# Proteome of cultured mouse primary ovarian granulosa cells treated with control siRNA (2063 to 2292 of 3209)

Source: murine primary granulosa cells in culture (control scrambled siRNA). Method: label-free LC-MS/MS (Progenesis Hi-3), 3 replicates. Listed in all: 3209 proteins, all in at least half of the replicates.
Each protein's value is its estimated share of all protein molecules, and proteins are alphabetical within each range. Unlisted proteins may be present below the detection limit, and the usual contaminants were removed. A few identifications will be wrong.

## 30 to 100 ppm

| Gene | Protein |
| --- | --- |
| Aarsd1 | Alanyl-tRNA editing protein Aarsd1 |
| Adam9 | Disintegrin and metalloproteinase domain-containing protein 9 |
| Adprs | ADP-ribosylhydrolase ARH3 |
| Afg3l2 | Mitochondrial inner membrane m-AAA protease component AFG3L2 |
| Agps | Alkyldihydroxyacetonephosphate synthase, peroxisomal |
| Aldh16a1 | Aldehyde dehydrogenase family 16 member A1 |
| Ap1s1 | AP-1 complex subunit sigma-1A |
| Ap3s1 | AP-3 complex subunit sigma-1 |
| Arfgap3 | ADP-ribosylation factor GTPase-activating protein 3 |
| Armcx3 | Armadillo repeat-containing X-linked protein 3 |
| Atad3a | ATPase family AAA domain-containing protein 3A |
| Atp6v0a1 | V-type proton ATPase 116 kDa subunit a 1 |
| Atxn2 | Ataxin-2 |
| Axl | Tyrosine-protein kinase receptor UFO |
| Bag5 | BAG family molecular chaperone regulator 5 |
| Bri3bp | BRI3-binding protein |
| Brix1 | Ribosome biogenesis protein BRX1 homolog |
| Cab39 | Calcium-binding protein 39 |
| Cavin3 | Caveolae-associated protein 3 |
| Cbx5 | Chromobox protein homolog 5 |
| Cd44 | CD44 antigen |
| Cdc5l | Cell division cycle 5-like protein |
| Cdk11b | Cyclin-dependent kinase 11B |
| Chtop | Chromatin target of PRMT1 protein |
| Cnot7 | CCR4-NOT transcription complex subunit 7 |
| Cog7 | Conserved oligomeric Golgi complex subunit 7 |
| Commd2 | COMM domain-containing protein 2 |
| Cpped1 | Serine/threonine-protein phosphatase CPPED1 |
| Cpsf2 | Cleavage and polyadenylation specificity factor subunit 2 |
| Cpt2 | Carnitine O-palmitoyltransferase 2, mitochondrial |
| Cradd | Death domain-containing protein CRADD |
| Cryzl2 | Quinone oxidoreductase-like protein 2 |
| Ctbp2 | C-terminal-binding protein 2 |
| Cul4a | Cullin-4A |
| Cul4b | Cullin-4B |
| Cwc22 | Pre-mRNA-splicing factor CWC22 homolog |
| Dcps | m7GpppX diphosphatase |
| Ddah1 | N(G),N(G)-dimethylarginine dimethylaminohydrolase 1 |
| Ddi2 | Protein DDI1 homolog 2 |
| Dhcr24 | Delta(24)-sterol reductase |
| Dhdh | Trans-1,2-dihydrobenzene-1,2-diol dehydrogenase |
| Dhrs7b | Dehydrogenase/reductase SDR family member 7B |
| Dlg1 | Disks large homolog 1 |
| Dnajb1 | DnaJ homolog subfamily B member 1 |
| Dnajb6 | DnaJ homolog subfamily B member 6 |
| Dnm1/Dnm3 | Dynamin-1 |
| Dpm1 | Dolichol-phosphate mannosyltransferase subunit 1 |
| Dpp7 | Dipeptidyl peptidase 2 |
| Drg2 | Developmentally-regulated GTP-binding protein 2 |
| Eefsec | Selenocysteine-specific elongation factor |
| Egfr | Epidermal growth factor receptor |
| Eif2b2 | Translation initiation factor eIF2B subunit beta |
| Elac2 | Zinc phosphodiesterase ELAC protein 2 |
| Epb41l1 | Band 4.1-like protein 1 |
| Erbin | Erbin |
| Exoc5 | Exocyst complex component 5 |
| Fam3c | Protein FAM3C |
| Fbxw8 | F-box/WD repeat-containing protein 8 |
| Fhip2a | FHF complex subunit HOOK interacting protein 2A |
| Filip1l | Filamin A-interacting protein 1-like |
| Fndc3b | Fibronectin type III domain-containing protein 3B |
| Frmd5 | FERM domain-containing protein 5 |
| Fth1 | Ferritin heavy chain |
| Gak | Cyclin-G-associated kinase |
| Galm | Galactose mutarotase |
| Galnt2 | Polypeptide N-acetylgalactosaminyltransferase 2 |
| Gatad2b | Transcriptional repressor p66-beta |
| Gba1 | Lysosomal acid glucosylceramidase |
| Gclc | Glutamate--cysteine ligase catalytic subunit |
| Gclm | Glutamate--cysteine ligase regulatory subunit |
| Gfm1 | Elongation factor G, mitochondrial |
| Gipc1/Gipc2 | PDZ domain-containing protein GIPC1 |
| Glipr2 | Golgi-associated plant pathogenesis-related protein 1 |
| Glyr1 | Cytokine-like nuclear factor N-PAC |
| Gnpat | Dihydroxyacetone phosphate acyltransferase |
| Gpc4 | Glypican-4 |
| Gramd1b | Protein Aster-B |
| Gsk3a | Glycogen synthase kinase-3 alpha |
| Gss | Glutathione synthetase |
| Gtf2b | Transcription initiation factor IIB |
| Gtf2f1 | General transcription factor IIF subunit 1 |
| Gtpbp1 | GTP-binding protein 1 |
| Hectd1 | E3 ubiquitin-protein ligase HECTD1 |
| Hmgn5 | High mobility group nucleosome-binding domain-containing protein 5 |
| Hnrnpll | Heterogeneous nuclear ribonucleoprotein L-like |
| Hnrnpul1 | Heterogeneous nuclear ribonucleoprotein U-like protein 1 |
| Htatip2 | Protein HTATIP2 |
| Ikbip | Inhibitor of nuclear factor kappa-B kinase-interacting protein |
| Ints3 | Integrator complex subunit 3 |
| Kcmf1 | E3 ubiquitin-protein ligase KCMF1 |
| Kct2 | Keratinocyte-associated transmembrane protein 2 |
| Klc2 | Kinesin light chain 2 |
| Lamtor1 | Ragulator complex protein LAMTOR1 |
| Lancl1 | Glutathione S-transferase LANCL1 |
| Lclat1 | Lysocardiolipin acyltransferase 1 |
| Lmcd1 | LIM and cysteine-rich domains protein 1 |
| Lmf1 | Lipase maturation factor 1 |
| Lrrc8a | Volume-regulated anion channel subunit LRRC8A |
| Lsm14a | Protein LSM14 homolog A |
| Maged1 | Melanoma-associated antigen D1 |
| Man2b2 | Epididymis-specific alpha-mannosidase |
| Map2k3 | Dual specificity mitogen-activated protein kinase kinase 3 |
| Mavs | Mitochondrial antiviral-signaling protein |
| Mccc1 | Methylcrotonoyl-CoA carboxylase subunit alpha, mitochondrial |
| Mcu | Calcium uniporter protein, mitochondrial |
| Metap2 | Methionine aminopeptidase 2 |
| Mfsd10 | Major facilitator superfamily domain-containing protein 10 |
| Mrpl4 | Large ribosomal subunit protein uL4m |
| Mrps22 | Small ribosomal subunit protein mS22 |
| Msrb3 | Methionine-R-sulfoxide reductase B3, mitochondrial |
| Mtfr1l | Mitochondrial fission regulator 1-like |
| Myo18a | Unconventional myosin-XVIIIa |
| Myo1e | Unconventional myosin-Ie |
| Mzt2 | Mitotic-spindle organizing protein 2 |
| Naa50 | N-alpha-acetyltransferase 50 |
| Ncapd2 | Condensin complex subunit 1 |
| Ndufa6 | NADH dehydrogenase [ubiquinone] 1 alpha subcomplex subunit 6 |
| Ndufs4 | NADH dehydrogenase [ubiquinone] iron-sulfur protein 4, mitochondrial |
| Niban1 | Protein Niban 1 |
| Nipsnap3b | Protein NipSnap homolog 3B |
| Nisch | Nischarin |
| Nln | Neurolysin, mitochondrial |
| Nrbp1 | Nuclear receptor-binding protein |
| Ntmt1 | N-terminal Xaa-Pro-Lys N-methyltransferase 1 |
| Nub1 | NEDD8 ultimate buster 1 |
| Nudcd1 | NudC domain-containing protein 1 |
| Nudt5 | ADP-sugar pyrophosphatase |
| Nufip2 | FMR1-interacting protein NUFIP2 |
| Nup160 | Nuclear pore complex protein Nup160 |
| Nup85 | Nuclear pore complex protein Nup85 |
| Nup98 | Nuclear pore complex protein Nup98-Nup96 |
| Opa1 | Dynamin-like GTPase OPA1, mitochondrial |
| Osbp | Oxysterol-binding protein 1 |
| Paip1 | Polyadenylate-binding protein-interacting protein 1 |
| Palm | Paralemmin-1 |
| Pbrm1 | Protein polybromo-1 |
| Pccb | Propionyl-CoA carboxylase beta chain, mitochondrial |
| Pcyox1l | Prenylcysteine oxidase 1-like |
| Pepd | Xaa-Pro dipeptidase |
| Plcg1 | 1-phosphatidylinositol 4,5-bisphosphate phosphodiesterase gamma-1 |
| Plin2 | Perilipin-2 |
| Plpbp | Pyridoxal phosphate homeostasis protein |
| Plxnb2 | Plexin-B2 |
| Pnkp | Bifunctional polynucleotide phosphatase/kinase |
| Pnn | Pinin |
| Pnpt1 | Polyribonucleotide nucleotidyltransferase 1, mitochondrial |
| Polr2e | DNA-directed RNA polymerases I, II, and III subunit RPABC1 |
| Pon2 | Serum paraoxonase/arylesterase 2 |
| Ppcs | Phosphopantothenate--cysteine ligase |
| Ppm1f | Protein phosphatase 1F |
| Ppp1r2 | Protein phosphatase inhibitor 2 |
| Ppp4c | Serine/threonine-protein phosphatase 4 catalytic subunit |
| Prkab2 | 5'-AMP-activated protein kinase subunit beta-2 |
| Prkca | Protein kinase C alpha type |
| Procr | Endothelial protein C receptor |
| Prpf3 | U4/U6 small nuclear ribonucleoprotein Prp3 |
| Prpsap2 | Phosphoribosyl pyrophosphate synthase-associated protein 2 |
| Psmg2 | Proteasome assembly chaperone 2 |
| Pura | Transcriptional activator protein Pur-alpha |
| Pycr2 | Pyrroline-5-carboxylate reductase 2 |
| Pym1 | Partner of Y14 and mago |
| Q91V76 | Ester hydrolase C11orf54 homolog |
| Rbm47 | RNA-binding protein 47 |
| Rbpms | RNA-binding protein with multiple splicing |
| Relch | RAB11-binding protein RELCH |
| Rfc2 | Replication factor C subunit 2 |
| Rock1 | Rho-associated protein kinase 1 |
| Rrm2 | Ribonucleoside-diphosphate reductase subunit M2 |
| RtcA | RNA 3'-terminal phosphate cyclase |
| Safb | Scaffold attachment factor B1 |
| Sco2 | Protein SCO2 homolog, mitochondrial |
| Scrib | Protein scribble homolog |
| Sdf4 | 45 kDa calcium-binding protein |
| Sdhc | Succinate dehydrogenase cytochrome b560 subunit, mitochondrial |
| Shmt1 | Serine hydroxymethyltransferase, cytosolic |
| Slc23a2 | Solute carrier family 23 member 2 |
| Slc25a20 | Mitochondrial carnitine/acylcarnitine carrier protein |
| Slc44a2 | Choline transporter-like protein 2 |
| Slc7a5 | Large neutral amino acids transporter small subunit 1 |
| Smarca1 | SWI/SNF-related matrix-associated actin-dependent regulator of chromatin subfamily A member 1 |
| Smarcc2 | SWI/SNF complex subunit SMARCC2 |
| Smarcd1 | SWI/SNF-related matrix-associated actin-dependent regulator of chromatin subfamily D member 1 |
| Smc2 | Structural maintenance of chromosomes protein 2 |
| Smc3 | Structural maintenance of chromosomes protein 3 |
| Snap47 | Synaptosomal-associated protein 47 |
| Snrnp40 | U5 small nuclear ribonucleoprotein 40 kDa protein |
| Srebf2 | Sterol regulatory element-binding protein 2 |
| Srpk1 | SRSF protein kinase 1 |
| Srpk2 | SRSF protein kinase 2 |
| Ssbp1 | Single-stranded DNA-binding protein, mitochondrial |
| Stam2 | Signal transducing adapter molecule 2 |
| Stau1 | Double-stranded RNA-binding protein Staufen homolog 1 |
| Stxbp2 | Syntaxin-binding protein 2 |
| Tbl1xr1 | F-box-like/WD repeat-containing protein TBL1XR1 |
| Tcerg1 | Transcription elongation regulator 1 |
| Tia1 | Cytotoxic granule associated RNA binding protein TIA1 |
| Tmem14c | Transmembrane protein 14C |
| Tmem41b | Transmembrane protein 41B |
| Tollip | Toll-interacting protein |
| Tomm34 | Mitochondrial import receptor subunit TOM34 |
| Tp53bp1 | TP53-binding protein 1 |
| Tprg1l | Tumor protein p63-regulated gene 1-like protein |
| Trappc3 | Trafficking protein particle complex subunit 3 |
| Trim56 | E3 ubiquitin-protein ligase TRIM56 |
| Ttc1 | Tetratricopeptide repeat protein 1 |
| Tuba4a | Tubulin alpha-4A chain |
| Twf2 | Twinfilin-2 |
| Ube2o | (E3-independent) E2 ubiquitin-conjugating enzyme UBE2O |
| Ube2q2 | Ubiquitin-conjugating enzyme E2 Q2 |
| Ube4a | Ubiquitin conjugation factor E4 A |
| Uck2 | Uridine-cytidine kinase 2 |
| Ufl1 | E3 UFM1-protein ligase 1 |
| Urm1 | Ubiquitin-related modifier 1 |
| Usp10 | Ubiquitin carboxyl-terminal hydrolase 10 |
| Usp15 | Ubiquitin carboxyl-terminal hydrolase 15 |
| Usp47 | Ubiquitin carboxyl-terminal hydrolase 47 |
| Usp8 | Ubiquitin carboxyl-terminal hydrolase 8 |
| Utp18 | U3 small nucleolar RNA-associated protein 18 homolog |
| Vti1b | Vesicle transport through interaction with t-SNAREs homolog 1B |
| Washc4 | WASH complex subunit 4 |
| Wasl | Actin nucleation-promoting factor WASL |
| Wdr11 | WD repeat-containing protein 11 |
| Wdr18 | WD repeat-containing protein 18 |
| Wdr48 | WD repeat-containing protein 48 |
| Wdr7 | WD repeat-containing protein 7 |
| Wdr73 | Integrator complex assembly factor WDR73 |
| Wls | Protein wntless homolog |
| Xpo5 | Exportin-5 |
| Yme1l1 | ATP-dependent zinc metalloprotease YME1L1 |
| Zpr1 | Zinc finger protein ZPR1 |